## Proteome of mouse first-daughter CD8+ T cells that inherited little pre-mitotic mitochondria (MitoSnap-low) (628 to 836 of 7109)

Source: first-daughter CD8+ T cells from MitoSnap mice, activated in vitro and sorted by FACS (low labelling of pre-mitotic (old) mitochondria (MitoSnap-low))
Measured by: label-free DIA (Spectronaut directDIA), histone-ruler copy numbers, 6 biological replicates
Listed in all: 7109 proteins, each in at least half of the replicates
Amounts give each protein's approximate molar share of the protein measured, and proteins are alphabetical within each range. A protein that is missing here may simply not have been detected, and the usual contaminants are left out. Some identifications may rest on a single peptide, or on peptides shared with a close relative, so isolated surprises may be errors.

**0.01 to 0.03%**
gene	protein id
Abcf2	Q99LE6
Acaa2	Q8BWT1
Acp1	Q9D358
Aimp2	Q8R010
Aldh9a1	Q9JLJ2
Anxa5	P48036
Ap2b1	Q9DBG3
Api5	O35841
Arf6	P62331
Arhgef1	Q61210
Arpc5l	Q9D898
Asns	Q61024
Ass1	P16460
Atp5f1c	Q91VR2
Atp5f1e	P56382
Atp5pb	Q9CQQ7
Bax	Q07813
Blmh	Q8R016
Bzw2	Q91VK1
Caprin1	Q60865
Cbfb	Q08024
Cbx5	Q61686
Chmp4b	Q9D8B3
Chordc1	Q9D1P4
Clic4	Q9QYB1
Cmpk1	Q9DBP5
Cnn2	Q08093
Cnpy2	Q9QXT0
Coro1c	Q9WUM4
Cox5b	P19536
Cse1l	Q9ERK4
Csnk2a1	Q60737
Csnk2b	P67871
Dbi	P31786
Dbnl	Q62418
Dcps	Q9DAR7
Ddx1	Q91VR5
Dld	O08749
Dnajc8	Q6NZB0
Dnajc9	Q91WN1
Dnmt1	P13864
Drg1	P32233
Dynll1	P63168
Eef1e1	Q9D1M4
Efhd2	Q9D8Y0
Eif1	P48024
Eif2a	Q8BJW6
Eif2s3x	Q9Z0N1
Eif4g1	Q6NZJ6
Erp29	P57759
Ezr	P26040
Farsa	Q8C0C7
Fdps	Q920E5
Fh	P97807
Flna	Q8BTM8
Fth1	P09528
Ganab	Q8BHN3
Gclm	O09172
Get3	O54984
Glo1	Q9CPU0
Glod4	Q9CPV4
Gmfb	Q9CQI3
Gpx1	P11352
Grap2	O89100
Grb2	Q60631
Grpel1	Q99LP6
Gtpbp4	Q99ME9
Hadhb	Q99JY0
Hcls1	P49710
Hk1	P17710
Hmga1	P17095
Hnrnpdl	Q9Z130
Hnrnpul2	Q00PI9
Hp1bp3	Q3TEA8
Hspbp1	Q99P31
Hyou1	Q9JKR6
Hypk	Q9CR41
Idh3a	Q9D6R2
Idi1	P58044
Impa1	O55023
Ipo7	Q9EPL8
Iqgap1	Q9JKF1
Irf4	Q64287
Itpa	Q9D892
Lap3	Q9CPY7
Larp1	Q6ZQ58
Lars1	Q8BMJ2
Lbr	Q3U9G9
Lcp2	Q60787
Lgals3	P16110
Lig1	P37913
Limd2	Q8BGB5
Lman2	Q9DBH5
Lsm6	P62313
Lyar	Q08288
Lypla2	Q9WTL7
Mad2l1	Q9Z1B5
Manf	Q9CXI5
Mapk1	P63085
Mars1	Q68FL6
Matr3	Q8K310
Mta2	Q9R190
Mthfd1l	Q3V3R1
Mthfd2	P18155
Myg1	Q9JK81
Naa10	Q9QY36
Naa15	Q80UM3
Nampt	Q99KQ4
Nans	Q99J77
Nherf1	P70441
Nhp2	Q9CRB2
Nifk	Q91VE6
Nop16	Q9CPT5
Nop2	Q922K7
Nt5c	Q9JM14
Nudt21	Q9CQF3
Nudt5	Q9JKX6
Nup37	Q9CWU9
Nup85	Q8R480
Oat	P29758
Ola1	Q9CZ30
Otub1	Q7TQI3
Pafah1b1	P63005
Pcnp	Q6P8I4
Pdcd10	Q8VE70
Pdcd6	P12815
Pdha1	P35486
Pdhb	Q9D051
Pdia4	P08003
Pfdn2	O70591
Pfdn6	Q03958
Pgls	Q9CQ60
Pin1	Q9QUR7
Plac8	Q9JI48
Polr3f	Q921X6
Ppih	Q9D868
Prdx4	O08807
Prkcsh	O08795
Prpf31	Q8CCF0
Prpf8	Q99PV0
Psmb7	P70195
Psmd1	Q3TXS7
Psmd4	O35226
Psmd7	P26516
Ptpn1	P35821
Ptprcap	Q64697
Puf60	Q3UEB3
Pycard	Q9EPB4
Rab10	P61027
Rab5a	Q9CQD1
Rabep2	Q91WG2
Rap1b	Q99JI6
Rbm14	Q8C2Q3
Rbm39	Q8VH51
Rfc2	Q9WUK4
Rfc4	Q99J62
Rnh1	Q91VI7
Rnps1	Q99M28
Rpa1	Q8VEE4
Rpa3	Q9CQ71
Rrm1	P07742
RTRAF	Q9CQE8
S100a13	P97352
Samhd1	Q60710
Sar1b	Q9CQC9
Sdha	Q8K2B3
Sec11a	Q9R0P6
Sec61g	P60060
Septin2	P42208
Septin9	Q80UG5
Sf1	Q64213
Sf3a1	Q8K4Z5
Sf3b6	P59708
Smndc1	Q8BGT7
Snrnp200	Q6P4T2
Snrnp40	Q6PE01
Snrnp70	Q62376
Snrpf	P62307
Snx3	O70492
Sod2	P09671
Spcs2	Q9CYN2
Srsf4	Q8VE97
Srsf6	Q3TWW8
Ssr1	Q9CY50
Sumo1	P63166
Supt16h	Q920B9
Tcea1	P10711
Timm13	P62075
Tln1	P26039
Tma7	Q8K003
Tmed10	Q9D1D4
Tmed2	Q9R0Q3
Tomm34	Q9CYG7
Top1	Q04750
Txndc17	Q9CQM5
Txnrd1	Q9JMH6
Uba2	Q9Z1F9
Uchl3	Q9JKB1
Ufm1	P61961
Uqcr10	Q8R1I1
Uqcrc1	Q9CZ13
Uqcrfs1	Q9CR68
Uqcrh	P99028
Usp14	Q9JMA1
Vasp	P70460
Vbp1	P61759
Wars1	P32921
Wdr43	Q6ZQL4
Xpo1	Q6P5F9